# Large ribosomal subunit protein eL38 (RPL38), Macaca fascicularis

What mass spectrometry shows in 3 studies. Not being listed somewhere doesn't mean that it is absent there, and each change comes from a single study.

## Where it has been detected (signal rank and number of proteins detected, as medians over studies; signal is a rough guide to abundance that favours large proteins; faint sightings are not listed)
* liver; rank 780 of 4300 (1 study)
* cerebral cortex; rank 1200 of 5300 (1 study)
* spinal cord; rank 1700 of 5200 (1 study)

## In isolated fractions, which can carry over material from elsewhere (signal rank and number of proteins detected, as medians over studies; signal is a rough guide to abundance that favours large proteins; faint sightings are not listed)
* cerebral cortex, synaptosomes; rank 1100 of 7900 (1 study)